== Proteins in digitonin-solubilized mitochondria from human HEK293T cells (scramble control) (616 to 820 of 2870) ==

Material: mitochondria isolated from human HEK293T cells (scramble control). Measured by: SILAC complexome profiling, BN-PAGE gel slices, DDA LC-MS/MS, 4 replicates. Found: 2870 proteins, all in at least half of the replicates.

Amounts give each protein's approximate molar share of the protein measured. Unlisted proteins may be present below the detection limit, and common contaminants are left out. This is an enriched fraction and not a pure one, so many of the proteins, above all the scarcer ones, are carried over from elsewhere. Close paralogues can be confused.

gene,accession,name,abundance (%),known_location
CTSD,F8W787,Cathepsin D,0.027,
FUNDC2,Q9BWH2,FUN14 domain-containing protein 2,0.027,mitochondrion and nucleus
NCSTN,Q92542,Nicastrin,0.027,membrane and cytoplasmic vesicle membrane
MTHFD1,V9GYY3,"C-1-tetrahydrofolate synthase, cytoplasmic",0.027,
RAB13,P51153,Ras-related protein Rab-13,0.027,cell membrane and cytoplasmic vesicle membrane
PET100,A0A0A0MSK2,PET100 cytochrome c oxidase chaperone,0.027,
RPS23,P62266,Small ribosomal subunit protein uS12,0.027,cytoplasm and cytosol
CLPX,O76031,"ATP-dependent clpX-like chaperone, mitochondrial",0.027,mitochondrion
MANF,P55145,Mesencephalic astrocyte-derived neurotrophic factor,0.027,secreted and endoplasmic reticulum
ALDH6A1,Q02252,"Methylmalonate-semialdehyde/malonate-semialdehyde dehydrogenase [acylating], mitochondrial",0.027,mitochondrion
RPS10,P46783,Small ribosomal subunit protein eS10,0.027,cytoplasm and nucleus
TUBB,Q5JP53,Tubulin beta chain,0.027,
RAB24,Q969Q5,Ras-related protein Rab-24,0.027,cytoplasm and cytosol
COX11,Q9Y6N1,"Cytochrome c oxidase assembly protein COX11, mitochondrial",0.027,mitochondrion
MGST2,Q99735,Microsomal glutathione S-transferase 2,0.027,endoplasmic reticulum and microsome membrane
SDCBP,O00560,Syntenin-1,0.027,cell junction and focal adhesion
TOMM5,Q8N4H5,Mitochondrial import receptor subunit TOM5 homolog,0.027,mitochondrion
MT-ND5,P03915,NADH-ubiquinone oxidoreductase chain 5,0.026,mitochondrion
DERL1,B4E1G1,Derlin,0.026,
DIABLO,Q9NR28,Diablo IAP-binding mitochondrial protein,0.026,mitochondrion and cytoplasm
MACROD1,Q9BQ69,ADP-ribose glycohydrolase MACROD1,0.026,nucleus
TFAM,Q00059,"Transcription factor A, mitochondrial",0.026,mitochondrion
ATP6V1A,P38606,V-type proton ATPase catalytic subunit A,0.026,cytoplasm and cytosol
NDUFB1,O75438,NADH dehydrogenase [ubiquinone] 1 beta subcomplex subunit 1,0.026,mitochondrion
MRPL27,Q9P0M9,Large ribosomal subunit protein bL27m,0.026,mitochondrion
PGAM1,P18669,Phosphoglycerate mutase 1,0.026,
BAK1,Q16611,Bcl-2 homologous antagonist/killer,0.026,mitochondrion
ATP6AP2,O75787,Renin receptor,0.026,endoplasmic reticulum and lysosome
MRPS26,Q9BYN8,Small ribosomal subunit protein mS26,0.026,mitochondrion
CYB5A,P00167,Cytochrome b5,0.026,endoplasmic reticulum and microsome membrane
EMC8,O43402,ER membrane protein complex subunit 8,0.026,endoplasmic reticulum
PTPN1,P18031,Tyrosine-protein phosphatase non-receptor type 1,0.026,endoplasmic reticulum
CMC2,Q9NRP2,COX assembly mitochondrial protein 2 homolog,0.026,mitochondrion
TMED7-TICAM2,A0A0A6YYA0,Protein TMED7-TICAM2,0.026,
ALDH5A1,P51649,"Succinate-semialdehyde dehydrogenase, mitochondrial",0.026,mitochondrion
DHCR24,Q15392,Delta(24)-sterol reductase,0.026,endoplasmic reticulum and Golgi
GNAI3,P08754,Guanine nucleotide-binding protein G(i) subunit alpha-3,0.025,cytoplasm and cell membrane
HMOX2,P30519,Heme oxygenase 2,0.025,microsome membrane and endoplasmic reticulum
ABHD11,Q8NFV4,sn-1-specific diacylglycerol lipase ABHD11,0.025,mitochondrion
SYPL1,Q16563,Synaptophysin-like protein 1,0.025,cytoplasmic vesicle membrane and melanosome
NUCB2,E9PKG6,Nucleobindin 2,0.025,
SCCPDH,Q8NBX0,Saccharopine dehydrogenase-like oxidoreductase,0.025,
TMED5,Q9Y3A6,Transmembrane emp24 domain-containing protein 5,0.025,endoplasmic reticulum and Golgi
ME2,A0A1W2PPH1,Malic enzyme,0.025,
MRPL47,Q9HD33,Large ribosomal subunit protein uL29m,0.025,mitochondrion
GRHPR,Q9UBQ7,Glyoxylate reductase/hydroxypyruvate reductase,0.025,
KTN1,Q86UP2,Kinectin,0.025,endoplasmic reticulum
SFXN4,Q6P4A7,Sideroflexin-4,0.025,mitochondrion
TOMM6,Q96B49,Mitochondrial import receptor subunit TOM6 homolog,0.025,mitochondrion
MSN,P26038,Moesin,0.025,cell membrane and cytoplasm
MOGS,Q13724,Mannosyl-oligosaccharide glucosidase,0.025,endoplasmic reticulum
PCBP2,Q15366,Poly(rC)-binding protein 2,0.025,nucleus and cytoplasm
DHTKD1,Q96HY7,2-oxoadipate dehydrogenase complex component E1,0.025,mitochondrion
RPL3,P39023,Large ribosomal subunit protein uL3,0.025,nucleus and nucleolus
ATP1B1,P05026,Sodium/potassium-transporting ATPase subunit beta-1,0.025,cell membrane and apical cell membrane
OPA3,Q9H6K4,Optic atrophy 3 protein,0.024,mitochondrion
PCK2,Q16822,"Phosphoenolpyruvate carboxykinase [GTP], mitochondrial",0.024,mitochondrion
NSF,I3L0N3,Vesicle-fusing ATPase,0.024,
TXNDC12,O95881,Thioredoxin domain-containing protein 12,0.024,endoplasmic reticulum
CD47,A0A2R8Y484,Leukocyte surface antigen CD47,0.024,
COA7,Q96BR5,Cytochrome c oxidase assembly factor 7,0.024,mitochondrion
NADK2,Q4G0N4,"NAD kinase 2, mitochondrial",0.024,mitochondrion
HACL1,Q9UJ83,2-hydroxyacyl-CoA lyase 1,0.024,peroxisome
GPT2,Q8TD30,Alanine aminotransferase 2,0.023,
RAB5A,P20339,Ras-related protein Rab-5A,0.023,cell membrane and early endosome membrane
LPCAT1,Q8NF37,Lysophosphatidylcholine acyltransferase 1,0.023,endoplasmic reticulum and Golgi
ARMC1,Q9NVT9,Armadillo repeat-containing protein 1,0.023,cytoplasm and mitochondrion
LYRM2,Q9NU23,LYR motif-containing protein 2,0.023,mitochondrion
XRCC6,P12956,X-ray repair cross-complementing protein 6,0.023,nucleus and chromosome
SRSF3,A0A087X2D0,Serine and arginine rich splicing factor 3,0.023,
FTL,P02792,Ferritin light chain,0.023,cytoplasmic vesicle and autophagosome
SERBP1,Q8NC51,SERPINE1 mRNA-binding protein 1,0.023,cytoplasm and nucleus
CD63,F8VV56,CD63 molecule,0.023,
MRPS6,P82932,Small ribosomal subunit protein bS6m,0.023,mitochondrion
MTARC1,A0A8Q3SHG3,Mitochondrial amidoxime reducing component 1,0.023,
TDRKH,Q5SZR4,Tudor and KH domain containing,0.023,
HDHD3,Q9BSH5,Haloacid dehalogenase-like hydrolase domain-containing protein 3,0.023,
RPL26,J3QRI7,Ribosomal protein L26,0.023,
RAB9A,P51151,Ras-related protein Rab-9A,0.023,cell membrane and endoplasmic reticulum
DNAJB11,Q9UBS4,DnaJ homolog subfamily B member 11,0.023,endoplasmic reticulum
SCO2,O43819,"Protein SCO2 homolog, mitochondrial",0.022,mitochondrion
SPR,P35270,Sepiapterin reductase,0.022,cytoplasm
CNP,P09543,"2',3'-cyclic-nucleotide 3'-phosphodiesterase",0.022,membrane and melanosome
SPCS1,A0A5F9YFS9,Signal peptidase complex subunit 1,0.022,
MMAB,Q96EY8,Corrinoid adenosyltransferase MMAB,0.022,mitochondrion
MGST1,P10620,Microsomal glutathione S-transferase 1,0.022,endoplasmic reticulum and mitochondrion
AARS2,Q5JTZ9,"Alanine--tRNA ligase, mitochondrial",0.022,mitochondrion
ARMCX3,Q9UH62,Armadillo repeat-containing X-linked protein 3,0.022,mitochondrion and cytoplasm
KDELR2,P33947,ER lumen protein-retaining receptor 2,0.022,endoplasmic reticulum and Golgi
UFM1,P61960,Ubiquitin-fold modifier 1,0.022,nucleus and cytoplasm
OXA1L,E7EVY0,OXA1L mitochondrial inner membrane protein,0.022,
EIF4A1,P60842,Eukaryotic initiation factor 4A-I,0.022,cytoplasm and perinuclear region
LAMTOR1,Q6IAA8,Ragulator complex protein LAMTOR1,0.021,lysosome and late endosome membrane
SARS2,M0QWZ7,serine--tRNA ligase,0.021,
CHCHD10,B5MBW9,Coiled-coil-helix-coiled-coil-helix domain containing 10,0.021,
MIX23,Q4VC31,Protein MIX23,0.021,
IER3IP1,A0A1W2PNR9,Immediate early response 3-interacting protein 1,0.021,
CLTC,A0A087WVQ6,Clathrin heavy chain,0.021,
TSPAN3,H0YKJ9,Tetraspanin 3,0.021,
RPL6,Q02878,Large ribosomal subunit protein eL6,0.021,cytoplasm and cytosol
HLA-A,P04439,"HLA class I histocompatibility antigen, A alpha chain",0.021,cell membrane and endoplasmic reticulum
DTYMK,P23919,Thymidylate kinase,0.021,
ECSIT,Q9BQ95,"Evolutionarily conserved signaling intermediate in Toll pathway, mitochondrial",0.021,cytoplasm and nucleus
CAT,P04040,Catalase,0.021,peroxisome
GLO1,Q04760,Lactoylglutathione lyase,0.021,
PDPR,Q8NCN5,"Pyruvate dehydrogenase phosphatase regulatory subunit, mitochondrial",0.021,mitochondrion
FKBP10,Q96AY3,Peptidyl-prolyl cis-trans isomerase FKBP10,0.021,endoplasmic reticulum
EMC6,Q9BV81,ER membrane protein complex subunit 6,0.02,endoplasmic reticulum
MRPL51,Q4U2R6,Large ribosomal subunit protein mL51,0.02,mitochondrion
SUPV3L1,Q8IYB8,"ATP-dependent RNA helicase SUPV3L1, mitochondrial",0.02,nucleus and mitochondrion
GUK1,B1ANH0,guanylate kinase,0.02,
NARS2,Q96I59,Asparaginyl-tRNA synthetase,0.02,mitochondrion
CRYZ,Q08257,Quinone oxidoreductase,0.02,cytoplasm
MRPL18,Q9H0U6,Large ribosomal subunit protein uL18m,0.02,mitochondrion
TIMMDC1,Q9NPL8,"Complex I assembly factor TIMMDC1, mitochondrial",0.02,mitochondrion
PCMT1,A0A0A0MRJ6,Protein-L-isoaspartate O-methyltransferase,0.02,
XRCC5,P13010,X-ray repair cross-complementing protein 5,0.02,nucleus and nucleolus
AFG3L2,Q9Y4W6,Mitochondrial inner membrane m-AAA protease component AFG3L2,0.02,mitochondrion
CLPTM1,O96005,Putative lipid scramblase CLPTM1,0.02,membrane
RPL15,A0A2R8YEM3,Ribosomal protein L15,0.02,
TAGLN2,X6RJP6,Transgelin 2,0.02,
NT5DC3,Q86UY8,5'-nucleotidase domain-containing protein 3,0.02,
FAU,E9PR30,FAU ubiquitin like and ribosomal protein S30 fusion,0.02,
ACTC1,P68032,"Actin, alpha cardiac muscle 1",0.019,cytoplasm and cytoskeleton
FAM210B,Q96KR6,"Protein FAM210B, mitochondrial",0.019,mitochondrion
ATP6V0A1,Q93050,V-type proton ATPase 116 kDa subunit a 1,0.019,cytoplasmic vesicle and clathrin-coated vesicle membrane
CACYBP,Q9HB71,Calcyclin-binding protein,0.019,nucleus and cytoplasm
PGK1,P00558,Phosphoglycerate kinase 1,0.019,cytoplasm and cytosol
TRIM4,H7C0Q6,Tripartite motif containing 4,0.019,
PREB,Q9HCU5,Guanine nucleotide-exchange factor SEC12,0.019,endoplasmic reticulum and nucleus
SOAT1,P35610,Sterol O-acyltransferase 1,0.019,endoplasmic reticulum
TMED4,Q7Z7H5,Transmembrane emp24 domain-containing protein 4,0.019,endoplasmic reticulum
STOM,P27105,Stomatin,0.019,cell membrane and cytoplasm
ERGIC1,Q969X5,Endoplasmic reticulum-Golgi intermediate compartment protein 1,0.019,endoplasmic reticulum and Golgi
ATP6V0C,P27449,V-type proton ATPase 16 kDa proteolipid subunit c,0.019,cytoplasmic vesicle and clathrin-coated vesicle membrane
TARS2,Q9BW92,"Threonine--tRNA ligase, mitochondrial",0.019,mitochondrion
L2HGDH,Q9H9P8,"L-2-hydroxyglutarate dehydrogenase, mitochondrial",0.019,mitochondrion
EPB41L2,O43491,Band 4.1-like protein 2,0.019,cytoplasm and cytoskeleton
NRAS,P01111,GTPase NRas,0.019,cell membrane and Golgi
SACM1L,A0A5F9ZHN7,SAC1 like phosphatidylinositide phosphatase,0.019,
NTPCR,Q9BSD7,Cancer-related nucleoside-triphosphatase,0.019,
GNA11,P29992,Guanine nucleotide-binding protein subunit alpha-11,0.019,cell membrane and cytoplasm
NDUFAF1,Q9Y375,"Complex I intermediate-associated protein 30, mitochondrial",0.018,mitochondrion
MT-ND2,P03891,NADH-ubiquinone oxidoreductase chain 2,0.018,mitochondrion
MFF,Q9GZY8,Mitochondrial fission factor,0.018,mitochondrion and peroxisome
PRXL2A,Q9BRX8,Peroxiredoxin-like 2A,0.018,cytoplasm and secreted
FAM136A,Q96C01,Protein FAM136A,0.018,
SLC25A32,Q9H2D1,Solute carrier family 25 member 32,0.018,mitochondrion
TRAM1,G3XAN4,Translocation associated membrane protein 1,0.018,
DECR1,Q16698,"2,4-dienoyl-CoA reductase [(3E)-enoyl-CoA-producing], mitochondrial",0.018,mitochondrion
CADM1,A0A087X1W8,Cell adhesion molecule 1,0.018,
HNRNPA2B1,P22626,Heterogeneous nuclear ribonucleoproteins A2/B1,0.018,nucleus and nucleoplasm
SCAMP3,O14828,Secretory carrier-associated membrane protein 3,0.018,membrane
BPHL,Q86WA6,Serine hydrolase BPHL,0.018,mitochondrion
NACA,F8VZJ2,Nascent polypeptide associated complex subunit alpha,0.018,
NIPSNAP2,O75323,Protein NipSnap homolog 2,0.018,mitochondrion
HLA-B,P01889,"HLA class I histocompatibility antigen, B alpha chain",0.018,cell membrane and endoplasmic reticulum
TMED2,Q15363,Transmembrane emp24 domain-containing protein 2,0.017,cytoplasmic vesicle membrane and cytoplasmic vesicle
UQCC1,Q9NVA1,Ubiquinol-cytochrome c reductase complex assembly factor 1,0.017,mitochondrion and cytoplasmic vesicle
UBE2N,P61088,Ubiquitin-conjugating enzyme E2 N,0.017,nucleus and cytoplasm
AKAP1,Q92667,"A-kinase anchor protein 1, mitochondrial",0.017,mitochondrion
POFUT1,Q9H488,GDP-fucose protein O-fucosyltransferase 1,0.017,endoplasmic reticulum
ACSF2,Q96CM8,"Medium-chain acyl-CoA ligase ACSF2, mitochondrial",0.017,mitochondrion
NDUFC2,O95298,NADH dehydrogenase [ubiquinone] 1 subunit C2,0.017,mitochondrion
ACAA1,P09110,"3-ketoacyl-CoA thiolase, peroxisomal",0.017,peroxisome
P4HA1,P13674,Prolyl 4-hydroxylase subunit alpha-1,0.017,endoplasmic reticulum
TM9SF2,Q99805,Transmembrane 9 superfamily member 2,0.017,endosome membrane and Golgi
RANBP1,P43487,Ran-specific GTPase-activating protein,0.017,
GHITM,Q9H3K2,Growth hormone-inducible transmembrane protein,0.017,mitochondrion
SDF2L1,Q9HCN8,Stromal cell-derived factor 2-like protein 1,0.017,endoplasmic reticulum
P3H1,Q32P28,Prolyl 3-hydroxylase 1,0.017,endoplasmic reticulum and secreted
TMX2,Q9Y320,Thioredoxin-related transmembrane protein 2,0.017,endoplasmic reticulum and mitochondrion
NDUFB7,P17568,NADH dehydrogenase [ubiquinone] 1 beta subcomplex subunit 7,0.017,mitochondrion
F11R,A0A087WY82,Junctional adhesion molecule A,0.017,
DOLPP1,Q86YN1,Dolichyldiphosphatase 1,0.017,endoplasmic reticulum
RPS11,P62280,Small ribosomal subunit protein uS17,0.017,cytoplasm and nucleus
MRRF,Q96E11,"Ribosome-recycling factor, mitochondrial",0.017,mitochondrion
STT3B,Q8TCJ2,Dolichyl-diphosphooligosaccharide--protein glycosyltransferase subunit STT3B,0.017,endoplasmic reticulum
DMAC1,Q96GE9,Distal membrane-arm assembly complex protein 1,0.017,mitochondrion
RPL10,X1WI28,Ribosomal protein L10,0.017,
ATP2B1,P20020,Plasma membrane calcium-transporting ATPase 1,0.017,cell membrane and basolateral cell membrane
HNRNPAB,D6R9P3,Heterogeneous nuclear ribonucleoprotein A/B,0.016,
PTDSS1,P48651,Phosphatidylserine synthase 1,0.016,endoplasmic reticulum
TFRC,P02786,Transferrin receptor protein 1,0.016,cell membrane and melanosome
ACADVL,P49748,"Very long-chain specific acyl-CoA dehydrogenase, mitochondrial",0.016,mitochondrion
AASS,Q9UDR5,"Alpha-aminoadipic semialdehyde synthase, mitochondrial",0.016,mitochondrion
GARS1,P41250,Glycine--tRNA ligase,0.016,cytoplasm and cell projection
PABPC1,P11940,Polyadenylate-binding protein 1,0.016,cytoplasm and stress granule
GLDC,P23378,"Glycine dehydrogenase (decarboxylating), mitochondrial",0.016,mitochondrion
ARF6,P62330,ADP-ribosylation factor 6,0.016,cytoplasm and cytosol
SEC63,Q9UGP8,Translocation protein SEC63 homolog,0.016,endoplasmic reticulum
ALG5,A0A7P0T882,ALG5 dolichyl-phosphate beta-glucosyltransferase,0.016,
SEC61G,P60059,Protein transport protein Sec61 subunit gamma,0.016,endoplasmic reticulum
VAPA,Q9P0L0,Vesicle-associated membrane protein-associated protein A,0.016,endoplasmic reticulum and cell membrane
CDS2,O95674,Phosphatidate cytidylyltransferase 2,0.016,endoplasmic reticulum
PCCB,E9PDR0,Propionyl-CoA carboxylase subunit beta,0.016,
ST13,H7C3I1,ST13 Hsp70 interacting protein,0.016,
MRM3,Q9HC36,"rRNA methyltransferase 3, mitochondrial",0.016,mitochondrion
RER1,Q5T092,Protein RER1,0.016,
TAMM41,Q96BW9,"Phosphatidate cytidylyltransferase, mitochondrial",0.016,mitochondrion
ELOVL5,A0A0A0MTI6,Elongation of very long chain fatty acids protein,0.016,
NAPA,P54920,Alpha-soluble NSF attachment protein,0.016,cell membrane
UBE2L3,P68036,Ubiquitin-conjugating enzyme E2 L3,0.016,nucleus and cytoplasm
SLC7A5,Q01650,Large neutral amino acids transporter small subunit 1,0.016,apical cell membrane and cell membrane
PDHX,O00330,"Pyruvate dehydrogenase protein X component, mitochondrial",0.016,mitochondrion